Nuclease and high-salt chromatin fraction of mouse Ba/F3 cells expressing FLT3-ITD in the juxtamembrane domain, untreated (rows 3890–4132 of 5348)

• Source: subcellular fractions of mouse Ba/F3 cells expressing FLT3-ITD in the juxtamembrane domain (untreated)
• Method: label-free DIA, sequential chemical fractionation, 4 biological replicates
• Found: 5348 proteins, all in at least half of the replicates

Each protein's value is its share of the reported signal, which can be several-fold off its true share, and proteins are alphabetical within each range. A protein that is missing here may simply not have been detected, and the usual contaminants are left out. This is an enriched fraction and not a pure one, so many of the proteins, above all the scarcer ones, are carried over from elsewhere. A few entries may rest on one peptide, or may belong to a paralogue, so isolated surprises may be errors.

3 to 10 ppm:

| gene | protein name | usual location |
| --- | --- | --- |
| 4931428L18Rik |  |  |
| Acaca | Acetyl-CoA carboxylase 1 | cytoplasm and cytosol |
| Acad10 | Acyl-CoA dehydrogenase family member 10 |  |
| Adam15 | Disintegrin and metalloproteinase domain-containing protein 15 | endomembrane system and cell junction |
| Adgre1 | Adhesion G protein-coupled receptor E1 | cell membrane |
| Agap2 | Arf-GAP with GTPase, ANK repeat and PH domain-containing protein 2 | cytoplasm and nucleus |
| Aldh4a1 | Delta-1-pyrroline-5-carboxylate dehydrogenase, mitochondrial | mitochondrion |
| Angel2 | Protein angel homolog 2 |  |
| Ap3s1 | AP-3 complex subunit sigma-1 | Golgi and cytoplasmic vesicle membrane |
| Apopt1 |  |  |
| Arel1 | Apoptosis-resistant E3 ubiquitin protein ligase 1 |  |
| Arhgap19 | Rho GTPase-activating protein 19 |  |
| Atl2 | Atlastin-2 | endoplasmic reticulum |
| Atp11b | Phospholipid-transporting ATPase IF | recycling endosome membrane and early endosome |
| Atp6v0a2 | V-type proton ATPase 116 kDa subunit a 2 | cell membrane and endosome membrane |
| Atpaf2 | ATP synthase mitochondrial F1 complex assembly factor 2 | mitochondrion |
| Atrip | ATR-interacting protein | nucleus |
| B3gnt7 | UDP-GlcNAc:betaGal beta-1,3-N-acetylglucosaminyltransferase 7 | Golgi |
| Bahd1 | Bromo adjacent homology domain-containing 1 protein | nucleus and chromosome |
| Baiap2 | BAR/IMD domain-containing adapter protein 2 | cytoplasm and membrane |
| Bax | Apoptosis regulator BAX | mitochondrion and cytoplasm |
| Bid | BH3-interacting domain death agonist | cytoplasm and mitochondrion |
| Brca2 | Breast cancer type 2 susceptibility protein homolog | nucleus and cytoplasm |
| Brox | BRO1 domain-containing protein BROX | nucleus |
| Brwd3 | Bromodomain and WD repeat-containing protein 3 |  |
| Card19 | Caspase recruitment domain-containing protein 19 | endoplasmic reticulum and mitochondrion |
| Carnmt1 | Carnosine N-methyltransferase | cytoplasm and cytosol |
| Casp3 | Caspase-3 | cytoplasm |
| Ccdc174 | Coiled-coil domain-containing protein 174 | nucleus |
| Ccl9 | C-C motif chemokine 9 | secreted |
| Cdk17 | Cyclin-dependent kinase 17 |  |
| Cenpl | Centromere protein L | nucleus and chromosome |
| Chpf2 |  |  |
| Chst12 | Carbohydrate sulfotransferase 12 | Golgi |
| Cks2 | Cyclin-dependent kinases regulatory subunit 2 |  |
| Cnn2 | Calponin-2 |  |
| Cnnm3 | Metal transporter CNNM3 | cell membrane |
| Cnot4 | CCR4-NOT transcription complex subunit 4 | cytoplasm and nucleus |
| Coa7 | Cytochrome c oxidase assembly factor 7 | mitochondrion |
| Cog3 | Conserved oligomeric Golgi complex subunit 3 | Golgi |
| Comt | Catechol O-methyltransferase | cytoplasm and cell membrane |
| Cops6 | COP9 signalosome complex subunit 6 | cytoplasm and nucleus |
| Coq6 | Ubiquinone biosynthesis monooxygenase COQ6, mitochondrial | mitochondrion and Golgi |
| Cox17 | Cytochrome c oxidase copper chaperone | mitochondrion and cytoplasm |
| Cpa3 | Mast cell carboxypeptidase A | cytoplasmic vesicle and secretory vesicle |
| Csf2rb | Cytokine receptor common subunit beta | membrane |
| Csnk1g1 | Casein kinase I isoform gamma-1 | cytoplasm |
| Ctc1 | CST complex subunit CTC1 | nucleus and chromosome |
| Cyp2d10 | Cytochrome P450 2D10 | endoplasmic reticulum and microsome membrane |
| Dbnl | Drebrin-like protein | cytoplasm and cytoskeleton |
| Dcp1a | mRNA-decapping enzyme 1A | cytoplasm and p-body |
| Ddb2 | DNA damage-binding protein 2 | nucleus and chromosome |
| Dgat1 | Diacylglycerol O-acyltransferase 1 | endoplasmic reticulum |
| Dgcr8 | Microprocessor complex subunit DGCR8 | nucleus and nucleolus |
| Dhdds | Dehydrodolichyl diphosphate synthase complex subunit Dhdds | endoplasmic reticulum |
| Dhrs1 | Dehydrogenase/reductase SDR family member 1 | endoplasmic reticulum |
| Dhrs3 | Short-chain dehydrogenase/reductase 3 | membrane |
| Dhx40 | Probable ATP-dependent RNA helicase DHX40 |  |
| Dna2 | DNA replication ATP-dependent helicase/nuclease DNA2 | nucleus and mitochondrion |
| Dnajb14 | DnaJ homolog subfamily B member 14 | endoplasmic reticulum and nucleus |
| Dnajb9 | DnaJ homolog subfamily B member 9 | endoplasmic reticulum |
| Dnajc30 | DnaJ homolog subfamily C member 30, mitochondrial | mitochondrion |
| Dnm1l | Dynamin-1-like protein | cytoplasm and cytosol |
| Dstn | Destrin |  |
| E4f1 | Transcription factor E4F1 | nucleus and nucleoplasm |
| Echdc3 | Enoyl-CoA hydratase domain-containing protein 3, mitochondrial | mitochondrion |
| Eif2ak3 | Eukaryotic translation initiation factor 2-alpha kinase 3 | endoplasmic reticulum |
| Eif4g3 | Eukaryotic translation initiation factor 4 gamma 3 |  |
| Elk3 | ETS domain-containing protein Elk-3 | nucleus |
| Elmo2 | Engulfment and cell motility protein 2 | cytoplasm and cytosol |
| Elp3 | Elongator complex protein 3 | cytoplasm and nucleus |
| Ercc1 | DNA excision repair protein ERCC-1 | nucleus |
| Exoc5 | Exocyst complex component 5 | cytoplasm and midbody |
| Faf1 | FAS-associated factor 1 | nucleus |
| Fam241a | Uncharacterized protein FAM241A | membrane |
| Fam91a1 | Protein FAM91A1 | Golgi and cytoplasmic vesicle |
| Fbrs | Probable fibrosin-1 |  |
| Fbxw11 | F-box/WD repeat-containing protein 11 | cytoplasm and nucleus |
| Fhl3 | Four and a half LIM domains protein 3 | nucleus and cytoplasm |
| Fpgs | Folylpolyglutamate synthase, mitochondrial | mitochondrion and cytoplasm |
| Fra10ac1 | Protein FRA10AC1 homolog | nucleus |
| Fundc1 | FUN14 domain-containing protein 1 | mitochondrion |
| Furin | Furin | Golgi and cell membrane |
| Gde1 | Glycerophosphodiester phosphodiesterase 1 | cell membrane and cytoplasmic vesicle membrane |
| Glmp | Glycosylated lysosomal membrane protein | lysosome |
| Glt8d1 | Glycosyltransferase 8 domain-containing protein 1 | membrane |
| Gmeb2 | Glucocorticoid modulatory element-binding protein 2 | nucleus and cytoplasm |
| Gmfb | Glia maturation factor beta |  |
| Gmpr2 | GMP reductase 2 |  |
| Gpam | Glycerol-3-phosphate acyltransferase 1, mitochondrial | mitochondrion |
| Gpat3 | Glycerol-3-phosphate acyltransferase 3 | endoplasmic reticulum |
| Gspt1 | Eukaryotic peptide chain release factor GTP-binding subunit ERF3A |  |
| Hagh | Hydroxyacylglutathione hydrolase, mitochondrial | mitochondrion and cytoplasm |
| Haus5 | HAUS augmin-like complex subunit 5 | cytoplasm and cytoskeleton |
| Hexim2 | Protein HEXIM2 | nucleus |
| Idua | Alpha-L-iduronidase | lysosome |
| Inf2 | Inverted formin-2 | cytoplasm and perinuclear region |
| Isyna1 | Inositol-3-phosphate synthase 1 | cytoplasm |
| Itga4 | Integrin alpha-4 | membrane |
| Itgb7 | Integrin beta-7 | cell membrane |
| Kctd18 |  |  |
| Kdm5c | Lysine-specific demethylase 5C | nucleus |
| Kdm6b | Lysine-specific demethylase 6B | nucleus |
| Khnyn | Protein KHNYN |  |
| Klhl7 | Kelch-like protein 7 | nucleus and cytoplasm |
| Lrrc40 | Leucine-rich repeat-containing protein 40 |  |
| Lrrc8d | Volume-regulated anion channel subunit LRRC8D | cell membrane and endoplasmic reticulum |
| Lsm1 | U6 snRNA-associated Sm-like protein LSm1 | cytoplasm and p-body |
| Lsm11 | U7 snRNA-associated Sm-like protein LSm11 | nucleus |
| Map1lc3b | Microtubule-associated protein 1 light chain 3 beta | cytoplasmic vesicle and autophagosome membrane |
| Mbtps2 | Membrane-bound transcription factor site-2 protease | membrane and cytoplasm |
| Med22 | Mediator of RNA polymerase II transcription subunit 22 | nucleus |
| Med9 | Mediator of RNA polymerase II transcription subunit 9 | nucleus |
| Mef2d | Myocyte-specific enhancer factor 2D | nucleus |
| Memo1 | Protein MEMO1 |  |
| Mmgt2 | Membrane magnesium transporter 2 | Golgi and early endosome membrane |
| Mospd2 | Motile sperm domain-containing protein 2 | endoplasmic reticulum |
| Mppe1 | Metallophosphoesterase 1 | endoplasmic reticulum |
| Mrfap1 | MORF4 family-associated protein 1 | nucleus and cytoplasm |
| Mtap | S-methyl-5'-thioadenosine phosphorylase | cytoplasm and nucleus |
| Mtfr2 | Mitochondrial fission regulator 2 | mitochondrion |
| Mtrf1 | Peptide chain release factor 1, mitochondrial | mitochondrion |
| Mus81 | Structure-specific endonuclease subunit MUS81 | nucleus and nucleolus |
| Myo19 | Unconventional myosin-XIX | mitochondrion and cytoplasm |
| Naa30 | N-alpha-acetyltransferase 30 | cytoplasm and nucleus |
| Naif1 | Nuclear apoptosis-inducing factor 1 | nucleus |
| Ndrg1 | Protein NDRG1 | cytoplasm and cytosol |
| Nemp1 | Nuclear envelope integral membrane protein 1 | nucleus |
| Nfatc3 | Nuclear factor of activated T-cells, cytoplasmic 3 | cytoplasm and nucleus |
| Nfx1 | Transcriptional repressor NF-X1 | nucleus |
| Nkiras2 | NF-kappa-B inhibitor-interacting Ras-like protein 2 | cytoplasm |
| Nrde2 | Nuclear exosome regulator NRDE2 | nucleus and nucleolus |
| Nufip1 | FMR1-interacting protein NUFIP1 | nucleus |
| Orai1 | Calcium release-activated calcium channel protein 1 | cell membrane and basolateral cell membrane |
| Osbpl11 | Oxysterol-binding protein-related protein 11 | late endosome membrane and Golgi |
| Oxsr1 | Serine/threonine-protein kinase OSR1 | cytoplasm |
| P2rx1 | P2X purinoceptor 1 | cell membrane |
| Pbx2 | Pre-B-cell leukemia transcription factor 2 | nucleus |
| Pcm1 | Pericentriolar material 1 protein | cytoplasm and cytoskeleton |
| Pcnt | Pericentrin | cytoplasm and cytoskeleton |
| Pdcd2 | Programmed cell death protein 2 | nucleus |
| Pdcd6ip | Programmed cell death 6-interacting protein | cytoplasm and cytosol |
| Pde6d | Retinal rod rhodopsin-sensitive cGMP 3',5'-cyclic phosphodiesterase subunit delta | cytoplasm and cytosol |
| Pdlim5 | PDZ and LIM domain protein 5 | postsynaptic density and presynapse |
| Pgm1 | Phosphoglucomutase-1 | cytoplasm |
| Pi4k2b | Phosphatidylinositol 4-kinase type 2-beta | cytoplasm and cytosol |
| Pitpnm1 | Membrane-associated phosphatidylinositol transfer protein 1 | cytoplasm and Golgi |
| Pklr | Pyruvate kinase PKLR |  |
| Plbd2 | Putative phospholipase B-like 2 | lysosome |
| Plcg2 | 1-phosphatidylinositol 4,5-bisphosphate phosphodiesterase gamma-2 | membrane raft |
| Plek | Pleckstrin |  |
| Plp2 | Proteolipid protein 2 | membrane |
| Pms1 |  |  |
| Pnpla8 | Calcium-independent phospholipase A2-gamma | endoplasmic reticulum and mitochondrion |
| Podxl | Podocalyxin | apical cell membrane and cell projection |
| Polg | DNA polymerase subunit gamma-1 | mitochondrion |
| Polr3h | DNA-directed RNA polymerase III subunit RPC8 | nucleus |
| Pot1 | Protection of telomeres protein 1 | nucleus and chromosome |
| Ppp2r2a | Serine/threonine-protein phosphatase 2A 55 kDa regulatory subunit B alpha isoform |  |
| Ptpra | Receptor-type tyrosine-protein phosphatase alpha | cell membrane and cell junction |
| R3hdm4 | R3H domain-containing protein 4 | nucleus |
| Rad54l2 | Helicase ARIP4 | nucleus |
| Rbl1 | Retinoblastoma-like protein 1 | nucleus |
| Rexo1 | RNA exonuclease 1 homolog | nucleus |
| Rfx2 | DNA-binding protein RFX2 | nucleus and cytoplasm |
| Riok3 | Serine/threonine-protein kinase RIO3 | cytoplasm |
| Rmnd1 | Required for meiotic nuclear division protein 1 homolog | mitochondrion |
| Rnaseh1 | Ribonuclease H1 | cytoplasm |
| Rnf5 | E3 ubiquitin-protein ligase RNF5 | cell membrane and mitochondrion |
| Rnh1 | Ribonuclease inhibitor | cytoplasm and nucleus |
| Rock1 | Rho-associated protein kinase 1 | cytoplasm and cytoskeleton |
| Sars |  |  |
| Satb2 | DNA-binding protein SATB2 | nucleus |
| Scai | Protein SCAI | membrane and nucleus |
| Scrib | Protein scribble homolog | cell membrane and cell junction |
| Selenbp1 | Methanethiol oxidase | nucleus and cytoplasm |
| Selenof | Selenoprotein F | endoplasmic reticulum |
| Sema4d | Semaphorin-4D | cell membrane |
| Sep-08 |  |  |
| Sipa1 | Signal-induced proliferation-associated protein 1 | nucleus and cytoplasm |
| Slc16a1 | Monocarboxylate transporter 1 | cell membrane and basolateral cell membrane |
| Slc18a2 | Synaptic vesicular amine transporter | cytoplasmic vesicle and secretory vesicle |
| Slc25a32 | Solute carrier family 25 member 32 | mitochondrion |
| Slc38a10 | Solute carrier family 38 member 10 | membrane |
| Slc38a2 | Sodium-coupled neutral amino acid symporter 2 | cell membrane |
| Slc4a7 | Sodium bicarbonate cotransporter 3 | basolateral cell membrane and apical cell membrane |
| Smad2 | Mothers against decapentaplegic homolog 2 | cytoplasm and nucleus |
| Smg6 | Telomerase-binding protein EST1A | nucleus and nucleolus |
| Smim20 | Small integral membrane protein 20 | mitochondrion and secreted |
| Smim8 | Small integral membrane protein 8 | membrane |
| Snx1 | Sorting nexin-1 | endosome membrane and Golgi |
| Snx27 | Sorting nexin-27 | early endosome membrane and cytoplasm |
| Spr | Sepiapterin reductase | cytoplasm |
| Spryd7 | SPRY domain-containing protein 7 |  |
| Sqstm1 | Sequestosome-1 | cytoplasmic vesicle and autophagosome |
| Srek1ip1 | Protein SREK1IP1 |  |
| Stat5b | Signal transducer and activator of transcription 5B | cytoplasm and nucleus |
| Stk39 | STE20/SPS1-related proline-alanine-rich protein kinase | cytoplasm and nucleus |
| Sumf1 | Formylglycine-generating enzyme | endoplasmic reticulum |
| Taf1d | TATA box-binding protein-associated factor RNA polymerase I subunit D | nucleus |
| Tasp1 | Threonine aspartase 1 |  |
| Tcf25 | Ribosome quality control complex subunit TCF25 | nucleus and cytoplasm |
| Tm4sf4 | Transmembrane 4 L6 family member 4 | membrane |
| Tmed3 | Transmembrane emp24 domain-containing protein 3 | endoplasmic reticulum and Golgi |
| Tmem120a | Transmembrane protein 120A | cell membrane and nucleus |
| Tmem126b | Complex I assembly factor TMEM126B, mitochondrial | mitochondrion |
| Tmem14c | Transmembrane protein 14C | mitochondrion |
| Tmem161b | Transmembrane protein 161B | cell membrane |
| Tnrc18 | Trinucleotide repeat-containing gene 18 protein |  |
| Tomm34 | Mitochondrial import receptor subunit TOM34 | cytoplasm and mitochondrion |
| Tonsl | Tonsoku-like protein | nucleus and chromosome |
| Top3a | DNA topoisomerase 3-alpha | mitochondrion |
| Tor1aip2 |  |  |
| Trappc4 | Trafficking protein particle complex subunit 4 | postsynaptic cell membrane and Golgi |
| Trim13 | E3 ubiquitin-protein ligase TRIM13 | endoplasmic reticulum |
| Trmt1l | tRNA (guanine(27)-N(2))-dimethyltransferase | nucleus and nucleolus |
| Trmt6 | tRNA (adenine(58)-N(1))-methyltransferase non-catalytic subunit TRM6 | nucleus |
| Trpm7 | Transient receptor potential cation channel subfamily M member 7 | cell membrane and cytoplasmic vesicle membrane |
| Tspan14 | Tetraspanin-14 | cell membrane |
| Ttc16 | Tetratricopeptide repeat protein 16 |  |
| Ttc19 | Tetratricopeptide repeat protein 19, mitochondrial | mitochondrion |
| Ttk | Dual specificity protein kinase TTK |  |
| Twnk | Twinkle mtDNA helicase | mitochondrion |
| Txn2 | Thioredoxin, mitochondrial | mitochondrion |
| Tysnd1 | Peroxisomal leader peptide-processing protease | peroxisome |
| Uba1 | Ubiquitin-like modifier-activating enzyme 1 | cytoplasm and mitochondrion |
| Ubr5 | E3 ubiquitin-protein ligase UBR5 | nucleus and cytoplasm |
| Vac14 | Protein VAC14 homolog | endosome membrane and microsome membrane |
| Vps4a | Vacuolar protein sorting-associated protein 4A | late endosome membrane and midbody |
| Vps51 | Vacuolar protein sorting-associated protein 51 homolog | Golgi and recycling endosome |
| Washc1 | WASH complex subunit 1 | early endosome membrane and recycling endosome membrane |
| Yipf4 | Protein YIPF4 | Golgi |
| Ykt6 | Synaptobrevin homolog YKT6 | cytoplasm and cytosol |
| Zbtb14 | Zinc finger and BTB domain-containing protein 14 | nucleus |
| Zc3h8 | Zinc finger CCCH domain-containing protein 8 | nucleus |
| Zdhhc3 | Palmitoyltransferase ZDHHC3 | Golgi |
| Zdhhc5 | Palmitoyltransferase ZDHHC5 | cell membrane |
| Zfp36l2 | mRNA decay activator protein ZFP36L2 | nucleus and cytoplasm |
| Znf276 | Zinc finger protein 276 | nucleus and chromosome |
| Znf524 | Zinc finger protein 524 | nucleus |
| Znf629 | Zinc finger protein 629 | nucleus |
| Znf865 | Zinc finger protein 865 | nucleus |
| Znhit1 | Zinc finger HIT domain-containing protein 1 | nucleus |